**Staphylococcus aureus SAUSA300_1506 Thiamine-binding protein domain-containing protein**

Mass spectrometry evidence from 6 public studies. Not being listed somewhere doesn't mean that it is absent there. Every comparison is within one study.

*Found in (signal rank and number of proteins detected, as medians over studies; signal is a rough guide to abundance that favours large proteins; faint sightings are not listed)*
cultured cells  rank 600 of 1400 (6 studies, 160 to 860)

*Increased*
secreted proteins from Staphylococcus aureus USA300 LAC cultures grown in TSB; 16 h vs 3 h of growth: 2-fold (n=4)

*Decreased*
Staphylococcus aureus JE2 (MRSA) cultures grown on agar; growth in milk vs growth on BHI: 4.2-fold (n=5)
Staphylococcus aureus JE2 (MRSA) cultures grown on agar; growth in milk vs growth on bovine serum: 5.6-fold (n=5)